Title: Mus musculus Golga2 (Golgin subfamily A member 2) [Q921M4] (entries 1 to 165 of 331)

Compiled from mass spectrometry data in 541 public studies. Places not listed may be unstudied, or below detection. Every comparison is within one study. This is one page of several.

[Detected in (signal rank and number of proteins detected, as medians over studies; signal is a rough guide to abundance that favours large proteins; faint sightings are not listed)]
blood myeloid cells; no. 150 of 6000 (1 study)
ML-1 cells; no. 430 of 7000 (1 study)
colon epithelium (Mus musculus with Citrobacter rodentium); no. 420 of 6300 (1 study)
sublingual gland; no. 560 of 3900 (1 study)
MH22a cells; no. 720 of 6300 (1 study)
Th17 cells; no. 800 of 6000 (1 study)
forebrain; no. 960 of 7600 (1 study)
colon epithelial cells; no. 770 of 4700 (5 studies, 500 to 2400)
spermatocytes; no. 1100 of 7000 (1 study)
fibroblasts; no. 1100 of 6400 (2 studies, 840 to 1400)
KP-1 cells; no. 830 of 3600 (1 study)
submandibular gland; no. 860 of 3900 (1 study)
intestinal crypt (Paneth cell-enriched); no. 450 of 1000 (1 study)
mini-oocytes; no. 1100 of 6000 (1 study)
glomeruli; no. 1400 of 9700 (1 study)
kidney medullary cells; no. 950 of 4200 (1 study)
hepatocytes; no. 1200 of 6600 (3 studies, 620 to 1500)
cortical neurons (Mus musculus with West Nile virus); no. 1000 of 4800 (1 study)
spermatogonia; no. 1200 of 5900 (2 studies, 1100 to 1200)
podocytes; no. 1200 of 5500 (2 studies, 1100 to 1200)
cortical GFP-negative cells; no. 1000 of 3900 (2 studies, 230 to 1800)
embryo head; no. 1400 of 7400 (1 study)
B16 cells; no. 1300 of 5600 (1 study)
B16-F10 cells; no. 1500 of 7400 (1 study)
lacrimal gland; no. 660 of 1500 (1 study)
Paneth cells (Mus musculus with Salmonella enterica); no. 1200 of 4600 (1 study)
4-cell embryo; no. 1100 of 3600 (2 studies, 960 to 1200)
tenocytes; no. 1400 of 6200 (1 study)
cortical astrocytes; no. 1500 of 6500 (1 study)
late 2-cell embryo; no. 1300 of 5200 (2 studies, 890 to 1800)
KPK cells; no. 1100 of 3700 (1 study)
peritoneal mast cells; no. 1300 of 4700 (1 study)
MIN6 cells; no. 1400 of 5600 (2 studies, 990 to 1800)
round spermatids; no. 1500 of 6100 (2 studies, 570 to 2300)
morula; no. 1200 of 4300 (2 studies, 1000 to 1400)
intestine; no. 1600 of 7600 (3 studies, 1400 to 2500)
cortical neurons; no. 1400 of 5800 (6 studies, 820 to 2400)
diaphragm; no. 1500 of 6100 (1 study)
large intestine; no. 1600 of 7300 (1 study)
Purkinje cells; no. 990 of 2600 (1 study)
pancreas; no. 1600 of 7000 (3 studies, 240 to 2200)
Paneth cells; no. 1300 of 4600 (1 study)
MII oocytes; no. 1400 of 5200 (3 studies, 1100 to 2400)
cecal submucosal edema; no. 900 of 2100 (1 study)
BV-2 cells; no. 1600 of 6200 (3 studies, 940 to 3200)
mast cells; no. 1600 of 6600 (1 study)
full-grown oocytes; no. 1200 of 3200 (2 studies, 1100 to 1200)
late 1-cell embryo; no. 1500 of 5200 (2 studies, 910 to 2000)
hepatoma cells; no. 1900 of 8600 (1 study)
oocytes; no. 1100 of 2800 (6 studies, 340 to 1500)
kidney tubules; no. 1600 of 6100 (2 studies, 1500 to 1700)
hippocampal CA pyramidal cell layer; no. 1300 of 3800 (1 study)
pancreatic islets; no. 1800 of 7200 (4 studies, 990 to 3300)
lymph node T cells; no. 1700 of 7000 (1 study)
testis; no. 1600 of 5500 (8 studies, middle half 1300 to 2000)
neural stem cells; no. 1700 of 6500 (2 studies, 1100 to 2300)
dorsal root ganglion; no. 1900 of 7900 (3 studies, 450 to 2900)
muscle; no. 1300 of 3500 (1 study)
small intestine epithelium; no. 1400 of 4200 (2 studies, 1000 to 1700)
forebrain excitatory neurons; no. 1500 of 4700 (1 study)
8-cell embryo; no. 1300 of 3900 (2 studies, 1000 to 1700)
paw skin; no. 1800 of 6900 (2 studies, 1500 to 2100)
germinal vesicle oocytes; no. 1300 of 3800 (2 studies, 1100 to 1600)
intestinal epithelial cells; no. 1900 of 7300 (1 study)
NSC-34 cells; no. 1700 of 6300 (1 study)
mIMCD-3 cells; no. 1600 of 5100 (2 studies, 1300 to 1800)
lung tumor; no. 1600 of 5500 (1 study)
heart left ventricle; no. 1500 of 4600 (4 studies, 1200 to 1800)
embryonic cerebral cortex; no. 1800 of 6200 (2 studies, 1700 to 1900)
TtT/GF cells; no. 1000 of 2000 (1 study)
Th2 cells; no. 1900 of 7200 (2 studies, 1900 to 2000)
primary myoblasts; no. 1600 of 5000 (2 studies, 1200 to 2100)
macrophages; no. 1700 of 5500 (2 studies)
B cells; no. 1800 of 6000 (3 studies, 1200 to 2400)
MutuDC cells; no. 1900 of 6400 (1 study)
microglia; no. 1800 of 6000 (9 studies, middle half 1400 to 2300)
blood progenitor cells; no. 2100 of 8300 (1 study)
pericytes; no. 1600 of 5000 (1 study)
inhibitory forebrain neurons; no. 1400 of 3800 (1 study)
colon enterocytes; no. 900 of 1500 (1 study)
blastocyst; no. 1600 of 4400 (3 studies, 1200 to 1800)
oocytes and preimplantation embryos; no. 1200 of 2600 (1 study)
N9 microglia; no. 1900 of 6300 (1 study)
lung adenocarcinoma cells; no. 1700 of 5500 (1 study)
liver sinusoidal endothelial cells; no. 1900 of 6500 (1 study)
skin fibroblasts; no. 1700 of 5400 (1 study)
IMG microglial cells; no. 2100 of 7700 (2 studies, 540 to 3600)
cardiac endothelial cells; no. 1100 of 2100 (1 study)
proximal colon; no. 1800 of 5900 (1 study)
intestinal crypts; no. 1500 of 3800 (2 studies, 1400 to 1500)
bone marrow-derived dendritic cells (Mus musculus with Murine coronavirus); no. 1200 of 2600 (1 study)
AML cells; no. 1800 of 5600 (1 study)
bone marrow inflammatory monocytes; no. 2000 of 6700 (1 study)
distal colon; no. 1900 of 6000 (1 study)
gastric epithelial cells; no. 1600 of 4400 (1 study)
osteoclasts; no. 1400 of 3400 (1 study)
glomerulus; no. 1700 of 5100 (4 studies, 1300 to 2400)
activated CD4+ T cells; no. 1700 of 4600 (2 studies, 1600 to 1700)
bone marrow-derived macrophages; no. 1800 of 5600 (10 studies, middle half 1500 to 2500)
E0771 cells; no. 1900 of 6000 (1 study)
embryonic fibroblasts; no. 1900 of 5500 (23 studies, middle half 1700 to 2500)
spinal cord stem cell cultures; no. 1800 of 4900 (1 study)
liver endothelial cells; no. 1600 of 4100 (1 study)
alveolar type 2 cells; no. 1500 of 3700 (1 study)
Hepa 1-6 cells; no. 2200 of 7800 (1 study)
pulmonary artery smooth muscle cells; no. 1200 of 2200 (1 study)
1-cell embryo; no. 1300 of 2500 (1 study)
iKras PDAC cells; no. 1800 of 5100 (1 study)
mesangial cells; no. 1500 of 3500 (1 study)
Neuro-2a cells; no. 2100 of 6900 (3 studies, 1600 to 2900)
dentate gyrus granule cell layer; no. 1600 of 3700 (1 study)
colonic mucus; no. 1000 of 1500 (1 study)
colon absorptive progenitor cells; no. 1100 of 1600 (1 study)
NIH-3T3 cells; no. 1800 of 4900 (7 studies, 1300 to 3000)
lung fibroblasts; no. 2200 of 7100 (1 study)
posterior presomitic mesoderm; no. 2200 of 7400 (1 study)
glomerular endothelial cells; no. 1700 of 4000 (1 study)
C2C12 cells; no. 2100 of 6100 (2 studies, 1400 to 2700)
muscle stem cells; no. 2000 of 5900 (2 studies, 300 to 3800)
pancreatic epithelial cells; no. 1900 of 5400 (1 study)
calvarial osteoblasts; no. 1900 of 4800 (1 study)
peritoneal exudate cells; no. 1800 of 4700 (1 study)
primary hepatocytes; no. 1900 of 4900 (2 studies, 1300 to 2400)
small cell lung cancer cells; no. 2000 of 5700 (1 study)
ileum; no. 2100 of 6100 (1 study)
cortical cultures (Mus musculus with Human alphaherpesvirus 1); no. 1700 of 4100 (1 study)
gastruloids; no. 1900 of 5000 (1 study)
lung; no. 2100 of 5700 (19 studies, middle half 1500 to 2600)
2-cell embryo; no. 1300 of 2200 (1 study)
mixed forebrain culture; no. 1600 of 3300 (1 study)
cultured microglia; no. 2300 of 7000 (1 study)
Ba/F3 cells; no. 2000 of 5300 (2 studies, 1900 to 2100)
kidney; no. 2100 of 5700 (19 studies, middle half 1600 to 3300)
gonadal adipose tissue; no. 2200 of 6400 (1 study)
skin; no. 2100 of 5500 (2 studies, 1700 to 2500)
Y1 cells; no. 1600 of 3400 (1 study)
neuroblastoma tumor; no. 2600 of 8200 (2 studies, 2300 to 2900)
granulosa cells; no. 1600 of 3200 (1 study)
stomach; no. 2500 of 7700 (3 studies, 2100 to 2800)
liver-recruited macrophages; no. 1900 of 4600 (1 study)
neural retina; no. 2200 of 6200 (2 studies, 2200 to 2300)
spinal cord neural stem cells; no. 2100 of 5400 (1 study)
blood basophils; no. 1700 of 3700 (1 study)
naive CD4+ T cells; no. 1900 of 4200 (2 studies, 1700 to 2000)
liver; no. 2100 of 5300 (64 studies, middle half 1600 to 2800)
pancreatic cancer cells; no. 2400 of 7100 (1 study)
bone marrow neutrophils; no. 1800 of 4000 (3 studies, 1600 to 2000)
subcutaneous adipose tissue; no. 2700 of 8700 (1 study)
left atrium; no. 2100 of 5300 (2 studies, 1600 to 2600)
anterior presomitic mesoderm; no. 2500 of 7500 (1 study)
MPC3 cells; no. 1500 of 2500 (1 study)
activated B cells; no. 2600 of 7800 (2 studies, 2300 to 2900)
ovary; no. 2500 of 6900 (2 studies, 1900 to 3000)
back skin; no. 1800 of 3600 (1 study)
somites; no. 2600 of 7500 (1 study)
bEnd.3 cells; no. 2200 of 5300 (2 studies, 1800 to 2600)
tendon; no. 1600 of 3000 (2 studies, 1300 to 2000)
pancreatic cancer organoids; no. 2100 of 5100 (1 study)
sciatic nerve; no. 2400 of 6700 (4 studies, 1800 to 4300)
cerebral cortex; no. 2400 of 6500 (10 studies, middle half 1800 to 2800)
jejunum; no. 2500 of 6700 (2 studies)
spleen B cells; no. 2300 of 5900 (2 studies, 2200 to 2500)
thalamus; no. 2800 of 8800 (1 study)
NCU10K cells; no. 1800 of 3600 (1 study)
right atrium; no. 2300 of 5500 (2 studies, 1700 to 2800)